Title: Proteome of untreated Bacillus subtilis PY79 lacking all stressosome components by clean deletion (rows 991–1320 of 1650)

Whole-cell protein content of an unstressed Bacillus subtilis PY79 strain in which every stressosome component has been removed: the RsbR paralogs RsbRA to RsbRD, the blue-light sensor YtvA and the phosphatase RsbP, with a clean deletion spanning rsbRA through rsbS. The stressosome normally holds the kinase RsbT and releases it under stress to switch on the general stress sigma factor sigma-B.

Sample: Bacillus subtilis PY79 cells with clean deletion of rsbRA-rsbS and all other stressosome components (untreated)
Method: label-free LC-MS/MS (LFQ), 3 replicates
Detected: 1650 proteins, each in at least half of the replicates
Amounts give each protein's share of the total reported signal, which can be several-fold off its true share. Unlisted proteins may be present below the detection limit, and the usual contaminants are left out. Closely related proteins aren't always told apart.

rnpA (Ribonuclease P protein component) [P25814]: 57 ppm; yvbH (Uncharacterized protein YvbH) [O32245]: 57 ppm; fliG (Flagellar motor switch protein FliG) [P23448]: 57 ppm; yclJ (Uncharacterized transcriptional regulatory protein YclJ) [P94413]: 57 ppm; yvdT (Uncharacterized HTH-type transcriptional regulator YvdT) [O07001]: 57 ppm; kapB (Kinase-associated lipoprotein B) [Q08429]: 56 ppm; rph (Rifampicin phosphotransferase) [O34309]: 56 ppm; mcpB (Methyl-accepting chemotaxis protein McpB) [P39215]: 56 ppm; ytxG (UPF0478 protein YtxG) [P40779]: 56 ppm; degS (Signal transduction histidine-protein kinase/phosphatase DegS) [P13799]: 56 ppm; yhcI (Uncharacterized protein YhcI) [P54593]: 56 ppm; yxxD (Immunity protein YxxD) [P40737]: 56 ppm; nupG (Purine nucleoside transport protein NupG) [P42312]: 55 ppm; ywdF (Uncharacterized glycosyltransferase YwdF) [P39614]: 55 ppm.
yfmS (Putative sensory transducer protein YfmS) [O06477]: 55 ppm; ytkD (Putative 8-oxo-dGTP diphosphatase YtkD) [O35013]: 55 ppm; ydjN (Uncharacterized protein YdjN) [O34353]: 55 ppm; iolW (scyllo-inositol 2-dehydrogenase (NADP(+)) IolW) [O32223]: 55 ppm; ypzJ (Uncharacterized protein YpzJ) [C0H447]: 55 ppm; yabA (Replication initiation control protein YabA) [P37542]: 55 ppm; yclF (Uncharacterized transporter YclF) [P94408]: 55 ppm; ywnB (Uncharacterized protein YwnB) [P71037]: 55 ppm; cggR (Central glycolytic genes regulator) [O32253]: 55 ppm; bshA (N-acetyl-alpha-D-glucosaminyl L-malate synthase) [P42982]: 55 ppm; spo0A (Stage 0 sporulation protein A) [P06534]: 55 ppm; ytrF (ABC transporter permease YtrF) [O35005]: 54 ppm; rsgA (Small ribosomal subunit biogenesis GTPase RsgA) [O34530]: 54 ppm; minC (Septum site-determining protein MinC) [Q01463]: 54 ppm.
gntK (Gluconokinase) [P12011]: 54 ppm; yutD (Putative antitoxin YutD) [O32127]: 54 ppm; fapR (Transcription factor FapR) [O34835]: 54 ppm; nfrA2 (FMN reductase [NAD(P)H]) [P94424]: 53 ppm; ytrE (ABC transporter ATP-binding protein YtrE) [O34392]: 53 ppm; yeaC (Uncharacterized protein YeaC) [P94474]: 53 ppm; copZ (Copper chaperone CopZ) [O32221]: 53 ppm; tseB (Probable cell wall elongation regulator TseB) [P54396]: 53 ppm; hemW (Heme chaperone HemW) [P54304]: 53 ppm; yrzL (UPF0297 protein YrzL) [Q7WY61]: 53 ppm; nagP (PTS system N-acetylglucosamine-specific EIICB component) [O34521]: 53 ppm; queE (7-carboxy-7-deazaguanine synthase) [O31677]: 53 ppm; ribC (Bifunctional riboflavin kinase/FMN adenylyltransferase) [P54575]: 53 ppm; yrkD (Uncharacterized protein YrkD) [P54431]: 52 ppm.
yheB (UPF0754 membrane protein YheB) [O07543]: 52 ppm; yrkA (UPF0053 protein YrkA) [P54428]: 52 ppm; ywbO (Uncharacterized protein YwbO) [P39598]: 51 ppm; yvbT (Uncharacterized protein YvbT) [O32254]: 51 ppm; ispD (2-C-methyl-D-erythritol 4-phosphate cytidylyltransferase) [Q06755]: 51 ppm; ndoAI (Antitoxin EndoAI) [P96621]: 51 ppm; xseA (Exodeoxyribonuclease 7 large subunit) [P54521]: 50 ppm; ywgA (Uncharacterized protein YwgA) [P71046]: 50 ppm; proI (Pyrroline-5-carboxylate reductase 2) [P54552]: 50 ppm; uvrA (UvrABC system protein A) [O34863]: 50 ppm; yteJ (Uncharacterized membrane protein YteJ) [O34424]: 50 ppm; rulQ (RNA-binding protein YlxQ) [P32729]: 50 ppm; yurR (Uncharacterized oxidoreductase YurR) [O32159]: 50 ppm; iolA (Malonate-semialdehyde dehydrogenase) [P42412]: 50 ppm.
glpP (Glycerol uptake operon antiterminator regulatory protein) [P30300]: 50 ppm; buk (Probable butyrate kinase) [P54532]: 50 ppm; ydiR (Type II restriction enzyme BsuMI component YdiR) [O35025]: 49 ppm; mdtP (Multidrug transporter protein MdtP) [O32182]: 49 ppm; yhgE (Uncharacterized protein YhgE) [P32399]: 49 ppm; rnhC (Ribonuclease HIII) [P94541]: 49 ppm; glvA (Maltose-6'-phosphate glucosidase) [P54716]: 49 ppm; lytF (Peptidoglycan endopeptidase LytF) [O07532]: 49 ppm; dnaI (Replicative helicase loader DnaI) [P06567]: 49 ppm; gbsR (HTH-type transcriptional repressor GbsR) [P71015]: 49 ppm; gcvPB (Probable glycine dehydrogenase (decarboxylating) subunit 2) [P54377]: 49 ppm; ruvA (Holliday junction branch migration complex subunit RuvA) [O05392]: 49 ppm; ykuN (Probable flavodoxin 1) [O34737]: 49 ppm; thiM (Hydroxyethylthiazole kinase) [P39593]: 49 ppm.
ywpJ (Phosphatase YwpJ) [P94592]: 49 ppm; maf (dTTP/UTP pyrophosphatase) [Q02169]: 49 ppm; mgtE (Magnesium transporter MgtE) [O34442]: 49 ppm; yxaF (Uncharacterized HTH-type transcriptional regulator YxaF) [P42105]: 49 ppm; purH (Bifunctional purine biosynthesis protein PurH) [P12048]: 49 ppm; cheR (Chemotaxis protein methyltransferase) [P31105]: 48 ppm; pncA (Uncharacterized isochorismatase family protein PncA) [O32091]: 48 ppm; pcrB (Heptaprenylglyceryl phosphate synthase) [O34790]: 48 ppm; menF (Isochorismate synthase MenF) [P23973]: 48 ppm; yrkL (Uncharacterized NAD(P)H oxidoreductase YrkL) [P54439]: 48 ppm; oppF (Oligopeptide transport ATP-binding protein OppF) [P24137]: 48 ppm; birA (Bifunctional ligase/repressor BirA) [P0CI75]: 48 ppm; nrdR (Transcriptional repressor NrdR) [Q45549]: 48 ppm; yhcX (Probable hydrolase YhcX) [P54608]: 48 ppm.
yhfE (Putative aminopeptidase YhfE) [O07603]: 48 ppm; glpX (Fructose-1,6-bisphosphatase class 2) [Q03224]: 47 ppm; prmC (Release factor glutamine methyltransferase) [P45873]: 47 ppm; lnrK (Transcriptional regulatory protein LnrK) [P94439]: 47 ppm; dnaX (DNA polymerase III subunit tau) [P09122]: 47 ppm; xre (HTH-type transcriptional regulator Xre) [P23789]: 47 ppm; yerA (Putative adenine deaminase YerA) [O34909]: 47 ppm; htrA (Serine protease Do-like HtrA) [O34358]: 47 ppm; ylaL (Uncharacterized protein YlaL) [O07636]: 47 ppm; yydB (Uncharacterized metallophosphoesterase-like protein YydB) [Q45600]: 46 ppm; comN (Post-transcriptional regulator ComN) [O32049]: 46 ppm; yitV (Putative esterase YitV) [P70948]: 46 ppm; yuxO (Putative esterase ComA2) [P14205]: 46 ppm; ydeO (UPF0750 membrane protein YdeO) [P96672]: 46 ppm.
dfrA (Dihydrofolate reductase) [P11045]: 46 ppm; yqeM (Putative methyltransferase YqeM) [P54458]: 45 ppm; ykpB (Uncharacterized oxidoreductase YkpB) [O31717]: 45 ppm; lysC (Aspartokinase 2) [P08495]: 45 ppm; cdaR (CdaA regulatory protein CdaR) [O34659]: 45 ppm; recJ (Single-stranded-DNA-specific exonuclease RecJ) [O32044]: 45 ppm; ygaE (UPF0421 protein YgaE) [P71083]: 45 ppm; yrhF (Uncharacterized protein YrhF) [O05398]: 45 ppm; yhdL (Probable anti-sigma-M factor YhdL) [O07581]: 45 ppm; fhuC (Iron(3+)-hydroxamate import ATP-binding protein FhuC) [P49938]: 45 ppm; folC (Dihydrofolate synthase/folylpolyglutamate synthase) [Q05865]: 45 ppm; yjbK (Putative triphosphatase YjbK) [O31609]: 45 ppm; uvrB (UvrABC system protein B) [P37954]: 45 ppm; cheW (Chemotaxis protein CheW) [P39802]: 45 ppm.
yitI (Uncharacterized N-acetyltransferase YitI) [O06744]: 44 ppm; sipT (Signal peptidase I T) [P71013]: 44 ppm; rnhB (Ribonuclease HII) [O31744]: 44 ppm; holA (DNA polymerase III subunit delta) [P54459]: 44 ppm; ykrK (Uncharacterized protein YkrK) [O31656]: 44 ppm; treR (HTH-type transcriptional regulator TreR) [P39796]: 44 ppm; ywbD (Putative ribosomal RNA large subunit methyltransferase YwbD) [P39587]: 44 ppm; ydhC (Uncharacterized HTH-type transcriptional regulator YdhC) [O05494]: 43 ppm; yxiG (Uncharacterized protein YxiG) [P42299]: 43 ppm; yacD (Putative peptidyl-prolyl cis-trans isomerase YacD) [P37566]: 43 ppm; znuC (High-affinity zinc uptake system ATP-binding protein ZnuC) [O34946]: 43 ppm; cgoX (Coproporphyrinogen III oxidase) [P32397]: 43 ppm; mccB (Cystathionine gamma-lyase) [O05394]: 43 ppm; hemAT (Heme-based aerotactic transducer HemAT) [O07621]: 43 ppm.
azr (FMN-dependent NADPH-azoreductase) [O07529]: 43 ppm; csrA (Translational regulator CsrA) [P33911]: 43 ppm; mrnC (Mini-ribonuclease 3) [O31418]: 43 ppm; ymfI (Uncharacterized oxidoreductase YmfI) [O31767]: 43 ppm; aroD (3-dehydroquinate dehydratase) [P35146]: 43 ppm; nth (Endonuclease III) [P39788]: 43 ppm; mnmM (tRNA (mnm(5)s(2)U34)-methyltransferase) [O34614]: 42 ppm; rocG (Catabolic NAD-specific glutamate dehydrogenase RocG) [P39633]: 42 ppm; iolR (HTH-type transcriptional regulator IolR) [P46337]: 42 ppm; gdpP (Cyclic-di-AMP phosphodiesterase GdpP) [P37484]: 42 ppm; sigW (ECF RNA polymerase sigma factor SigW) [Q45585]: 42 ppm; ysoA (TPR repeat-containing protein YsoA) [P94569]: 42 ppm; metP (Methionine import system permease protein MetP) [O32168]: 42 ppm; bshB1 (N-acetyl-alpha-D-glucosaminyl L-malate deacetylase 1) [P42981]: 42 ppm.
yetN (Uncharacterized protein YetN) [O06490]: 41 ppm; miaA (tRNA dimethylallyltransferase) [O31795]: 41 ppm; yhbD (Uncharacterized protein YhbD) [P97032]: 41 ppm; nadK2 (NAD kinase 2) [O34934]: 41 ppm; ycnB (Uncharacterized MFS-type transporter YcnB) [P94422]: 41 ppm; yrhG (Uncharacterized transporter YrhG) [O05399]: 41 ppm; moaB (Molybdenum cofactor biosynthesis protein B) [O34457]: 41 ppm; hxlA (3-hexulose-6-phosphate synthase) [P42405]: 41 ppm; yozE (UPF0346 protein YozE) [O31864]: 41 ppm; rbsC (Ribose import permease protein RbsC) [P36948]: 41 ppm; purT (Formate-dependent phosphoribosylglycinamide formyltransferase) [P39771]: 41 ppm; sigX (ECF RNA polymerase sigma factor SigX) [P35165]: 41 ppm; yfmJ (Putative NADP-dependent oxidoreductase YfmJ) [O34812]: 41 ppm; ysmB (Uncharacterized HTH-type transcriptional regulator YsmB) [P97247]: 40 ppm.
yhfP (Putative quinone oxidoreductase YhfP) [O07615]: 40 ppm; yukC (ESX secretion system protein YukC) [P71070]: 40 ppm; thyA2 (Thymidylate synthase 2) [P11044]: 40 ppm; ydiS (Type II restriction enzyme BsuMI component YdiS) [O34885]: 40 ppm; ytkA (Uncharacterized protein YtkA) [P40768]: 40 ppm; yueB (ESX secretion system protein YueB) [O32101]: 40 ppm; fliL (Flagellar protein FliL) [P23452]: 40 ppm; yjqA (Uncharacterized protein YjqA) [O34593]: 40 ppm; ywnG (Uncharacterized protein YwnG) [P71042]: 40 ppm; ykvS (Uncharacterized protein YkvS) [O31684]: 40 ppm; aroH (Chorismate mutase AroH) [P19080]: 40 ppm; yvbI (Uncharacterized protein YvbI) [O32246]: 40 ppm; khpB (RNA-binding protein KhpB) [Q01620]: 39 ppm; bmrA (Multidrug resistance ABC transporter ATP-binding/permease protein BmrA) [O06967]: 39 ppm.
ytbE (Uncharacterized oxidoreductase YtbE) [O34678]: 39 ppm; yvbK (Uncharacterized N-acetyltransferase YvbK) [O32248]: 39 ppm; csoR (Copper-sensing transcriptional repressor CsoR) [O32222]: 39 ppm; bglH (Aryl-phospho-beta-D-glucosidase BglH) [P40740]: 39 ppm; spoIIIE (DNA translocase SpoIIIE) [P21458]: 39 ppm; yqkE (Uncharacterized protein YqkE) [P54568]: 39 ppm; yitU (5-amino-6-(5-phospho-D-ribitylamino)uracil phosphatase YitU) [P70947]: 39 ppm; yppE (Uncharacterized protein YppE) [P50833]: 39 ppm; ydjE (Uncharacterized sugar kinase YdjE) [O34768]: 39 ppm; yhcT (Uncharacterized RNA pseudouridine synthase YhcT) [P54604]: 39 ppm; sigB (RNA polymerase sigma-B factor) [P06574]: 39 ppm; ywlG (UPF0340 protein YwlG) [P39157]: 39 ppm; mdtR (HTH-type transcriptional repressor MdtR) [O32181]: 39 ppm; dat (D-alanine aminotransferase) [O07597]: 39 ppm.
yqiS (Probable phosphate butyryltransferase) [P54530]: 38 ppm; alsD (Alpha-acetolactate decarboxylase) [Q04777]: 38 ppm; dltB (Teichoic acid D-alanyltransferase) [P39580]: 38 ppm; ylbA (Uncharacterized protein YlbA) [O34743]: 38 ppm; dltE (Uncharacterized oxidoreductase DltE) [P39577]: 38 ppm; metAA (Homoserine O-acetyltransferase) [P54167]: 38 ppm; ytrB (ABC transporter ATP-binding protein YtrB) [O34641]: 38 ppm; truA (tRNA pseudouridine synthase A) [P70973]: 38 ppm; mcpC (Methyl-accepting chemotaxis protein McpC) [P54576]: 37 ppm; ydfG (Uncharacterized protein YdfG) [P96684]: 37 ppm; ybcH (Uncharacterized protein YbcH) [O34795]: 37 ppm; ywqA (Putative ATP-dependent helicase/translocase YwqA) [P94593]: 37 ppm; yobJ (Uncharacterized protein YobJ) [O34774]: 37 ppm; fliD (Flagellar hook-associated protein 2) [P39738]: 37 ppm.
cypB (Bifunctional cytochrome P450/NADPH--P450 reductase 2) [O08336]: 37 ppm; rqcP2 (Ribosome-associated protein quality control protein P2) [P71020]: 37 ppm; yqxJ (Uncharacterized protein YqxJ) [P24809]: 37 ppm; ydbS (UPF0699 transmembrane protein YdbS) [P96615]: 36 ppm; rnz (Ribonuclease Z) [P54548]: 36 ppm; pabA (Aminodeoxychorismate/anthranilate synthase component 2) [P28819]: 36 ppm; ydeM (Uncharacterized protein YdeM) [P96670]: 36 ppm; yttA (Uncharacterized membrane protein YttA) [Q795Q5]: 36 ppm; manR (Transcriptional regulator ManR) [O31644]: 36 ppm; yxjI (Uncharacterized protein YxjI) [P94352]: 36 ppm; yfmQ (Uncharacterized protein YfmQ) [O06475]: 36 ppm; ywjA (Uncharacterized ABC transporter ATP-binding protein YwjA) [P45861]: 35 ppm; dhbE (2,3-dihydroxybenzoate-AMP ligase) [P40871]: 35 ppm; kbl (8-amino-7-oxononanoate synthase 1) [O31777]: 35 ppm.
aroK (Shikimate kinase) [P37944]: 35 ppm; rsiX (Anti-sigma-X factor RsiX) [P35166]: 35 ppm; ywnA (Putative HTH-type transcriptional regulator YwnA) [P71036]: 35 ppm; fliS (Flagellar secretion chaperone FliS) [P39739]: 35 ppm; spo0B (Sporulation initiation phosphotransferase B) [P06535]: 35 ppm; ecsA (ABC-type transporter ATP-binding protein EcsA) [P55339]: 35 ppm; yvaP (Uncharacterized HTH-type transcriptional regulator YvaP) [O32238]: 35 ppm; phoP (Alkaline phosphatase synthesis transcriptional regulatory protein PhoP) [P13792]: 35 ppm; mgfK (Gluconeogenesis factor) [O06974]: 34 ppm; rsbU (Phosphoserine phosphatase RsbU) [P40399]: 34 ppm; moaA (GTP 3',8-cyclase) [P39757]: 34 ppm; nrgB (Nitrogen regulatory PII-like protein) [Q07428]: 34 ppm; ymfC (Uncharacterized HTH-type transcriptional regulator YmfC) [O31761]: 34 ppm; yfjC (Uncharacterized protein YfjC) [O31556]: 34 ppm.
yobK (Immunity protein YobK) [O34596]: 34 ppm; lytA (Membrane-bound protein LytA) [Q02112]: 34 ppm; mutY (Adenine DNA glycosylase) [O31584]: 34 ppm; ypfA (Uncharacterized protein YpfA) [P38491]: 34 ppm; ygaD (Putative multidrug export ATP-binding/permease protein YgaD) [P71082]: 34 ppm; ggaA (Minor teichoic acid biosynthesis protein GgaA) [P46917]: 34 ppm; yyaE (Probable oxidoreductase YyaE) [P37519]: 33 ppm; yocD (Putative carboxypeptidase YocD) [O35046]: 33 ppm; mhqA (Putative ring-cleaving dioxygenase MhqA) [O34689]: 33 ppm; yjdA (Uncharacterized oxidoreductase YjdA) [O31642]: 33 ppm; pksN (Polyketide synthase PksN) [O31782]: 33 ppm; galK (Galactokinase) [P39574]: 33 ppm; ywhA (Uncharacterized HTH-type transcriptional regulator YwhA) [P70993]: 33 ppm; yxiE (Universal stress protein YxiE) [P42297]: 33 ppm.
ybcF (Putative carbonic anhydrase-like protein YbcF) [O34823]: 33 ppm; tcyB (L-cystine transport system permease protein TcyB) [P42200]: 32 ppm; cheB (Protein-glutamate methylesterase/protein-glutamine glutaminase) [Q05522]: 32 ppm; ylxM (UPF0122 protein YlxM) [P37104]: 32 ppm; yhbE (Uncharacterized protein YhbE) [P39132]: 32 ppm; yqfW (Putative nucleotidase YqfW) [P54480]: 32 ppm; exuR (Probable HTH-type transcriptional repressor ExuR) [Q9JMQ1]: 32 ppm; yeaA (Uncharacterized protein YeaA) [O34803]: 32 ppm; dnaG (DNA primase) [P05096]: 32 ppm; kdgR (HTH-type transcriptional regulator KdgR) [P50844]: 32 ppm; csbB (Putative glycosyltransferase CsbB) [Q45539]: 32 ppm; yqfB (Membrane protein YqfB) [P54467]: 32 ppm; ysdB (Sigma-w pathway protein YsdB) [P94520]: 32 ppm; fadE (Probable acyl-CoA dehydrogenase) [O32176]: 32 ppm.
ykuU (Putative peroxiredoxin YkuU) [O34564]: 32 ppm; ykyB (Uncharacterized protein YkyB) [P42430]: 32 ppm; ydgK (Uncharacterized MFS-type transporter YdgK) [P96709]: 32 ppm; dhbA (2,3-dihydro-2,3-dihydroxybenzoate dehydrogenase) [P39071]: 32 ppm, seen in 2 of 3; motA (Motility protein A) [P28611]: 31 ppm; amyE (Alpha-amylase) [P00691]: 31 ppm; yxaD (Uncharacterized HTH-type transcriptional regulator YxaD) [P42103]: 31 ppm; recQ (ATP-dependent DNA helicase RecQ) [O34748]: 31 ppm; ecfA (Energy-coupling factor transporter ATP-binding protein EcfA1) [P40735]: 31 ppm; yclP (Petrobactin import ATP-binding protein YclP) [P94420]: 31 ppm; yfmP (HTH-type transcriptional regulator YfmP) [O06474]: 31 ppm; yvgL (Putative ABC transporter substrate-binding lipoprotein YvgL) [O32208]: 31 ppm; yjcF (Uncharacterized N-acetyltransferase YjcF) [O31628]: 31 ppm; oppD (Oligopeptide transport ATP-binding protein OppD) [P24136]: 31 ppm.
khpA (RNA-binding protein KhpA) [O31738]: 30 ppm; fbp (Fructose-1,6-bisphosphatase class 3) [Q45597]: 30 ppm; ohrR (Organic hydroperoxide resistance transcriptional regulator) [O34777]: 30 ppm; yszB (UPF0735 ACT domain-containing protein YszB) [P21204]: 30 ppm; ykuI (Uncharacterized EAL-domain containing protein YkuI) [O35014]: 30 ppm; mutL (DNA mismatch repair protein MutL) [P49850]: 30 ppm; yczG (Uncharacterized HTH-type transcriptional regulator YczG) [O31480]: 30 ppm; ywnH (Putative phosphinothricin acetyltransferase YwnH) [P71043]: 30 ppm; yflK (Uncharacterized protein YflK) [O34542]: 30 ppm; tlpC (Methyl-accepting chemotaxis protein TlpC) [P39209]: 30 ppm; yheG (Uncharacterized protein YheG) [O07548]: 30 ppm; ywjB (Uncharacterized protein YwjB) [P45862]: 30 ppm; sspB (Small, acid-soluble spore protein B) [P04832]: 30 ppm; holB (DNA polymerase III subunit delta') [P37540]: 30 ppm.
menA (1,4-dihydroxy-2-naphthoate octaprenyltransferase) [P39582]: 30 ppm, seen in 2 of 3; sdhC (Succinate dehydrogenase cytochrome b558 subunit) [P08064]: 30 ppm; yhdR (Putative aspartate aminotransferase YhdR) [O07587]: 30 ppm; yesJ (Uncharacterized N-acetyltransferase YesJ) [O31513]: 30 ppm; yjcH (Uncharacterized protein YjcH) [O31630]: 29 ppm; yueE (Putative phosphohydrolase YueE) [O32098]: 29 ppm; ecfAB (Energy-coupling factor transporter ATP-binding protein EcfA2) [P70970]: 29 ppm; yvsH (Putative arginine/ornithine antiporter) [O32204]: 29 ppm; sirB (Sirohydrochlorin ferrochelatase) [O34632]: 29 ppm; rodA (Peptidoglycan glycosyltransferase RodA) [P39604]: 29 ppm, seen in 2 of 3; ytnA (Uncharacterized amino acid permease YtnA) [O34618]: 29 ppm, seen in 2 of 3; cca (CCA-adding enzyme) [P42977]: 29 ppm; nadR (Transcription repressor NadR) [P39667]: 29 ppm; yxzC (Uncharacterized protein YxzC) [O32286]: 29 ppm.
rlmH (Ribosomal RNA large subunit methyltransferase H) [Q45601]: 29 ppm; lytG (Exo-glucosaminidase LytG) [O32083]: 29 ppm; yknY (Uncharacterized ABC transporter ATP-binding protein YknY) [O31711]: 29 ppm; med (Transcriptional activator protein med) [O32436]: 29 ppm; tdk (Thymidine kinase) [Q03221]: 29 ppm; ywjG (Uncharacterized protein YwjG) [P06629]: 29 ppm; yhaP (Uncharacterized protein YhaP) [O07523]: 29 ppm, seen in 2 of 3; pheA (Prephenate dehydratase) [P21203]: 29 ppm; yodB (HTH-type transcriptional regulator YodB) [O34844]: 29 ppm; ycsD (Uncharacterized protein YcsD) [P42961]: 28 ppm, seen in 2 of 3; yhbF (Uncharacterized protein YhbF) [P39133]: 28 ppm; ytcJ (Putative amidohydrolase YtcJ) [O34355]: 28 ppm; yxkD (UPF0750 membrane protein YxkD) [P94357]: 28 ppm, seen in 2 of 3; purL (Phosphoribosylformylglycinamidine synthase subunit PurL) [P12042]: 28 ppm.
purS (Phosphoribosylformylglycinamidine synthase subunit PurS) [P12049]: 28 ppm; ycbG (Uncharacterized HTH-type transcriptional regulator YcbG) [P42239]: 28 ppm; yqhS (3-dehydroquinate dehydratase) [P54517]: 28 ppm; mrpA (Na(+)/H(+) antiporter subunit A) [Q9K2S2]: 28 ppm; yjkB (Putative ABC transporter ATP-binding protein YjkB) [O34756]: 28 ppm, seen in 2 of 3; ydbM (Putative acyl-CoA dehydrogenase YdbM) [P96608]: 28 ppm; yycH (Two-component system WalR/WalK regulatory protein YycH) [Q794W0]: 28 ppm; ccdB (Protein CcdB) [P45709]: 27 ppm; yybB (Probable metallo-hydrolase YybB) [P37502]: 27 ppm; ung (Uracil-DNA glycosylase) [P39615]: 27 ppm; opuD (Glycine betaine transporter OpuD) [P54417]: 27 ppm; yhzB (Uncharacterized protein YhzB) [O31588]: 27 ppm; flgK (Flagellar hook-associated protein 1) [P39810]: 27 ppm; yerO (Uncharacterized HTH-type transcriptional regulator YerO) [O31500]: 27 ppm.
yfjR (Uncharacterized oxidoreductase YfjR) [O34969]: 27 ppm; yaaR (Uncharacterized protein YaaR) [P37539]: 27 ppm, seen in 2 of 3; dnmA (DNA methyltransferase A) [O31504]: 27 ppm; ydjM (Uncharacterized protein YdjM) [P40775]: 27 ppm; yjbI (Group 2 truncated hemoglobin YjbI) [O31607]: 27 ppm; bglC (Aryl-phospho-beta-D-glucosidase BglC) [P42403]: 27 ppm; ywoC (Uncharacterized isochorismatase family protein YwoC) [P94573]: 26 ppm; fliK (Probable flagellar hook-length control protein) [P23451]: 26 ppm.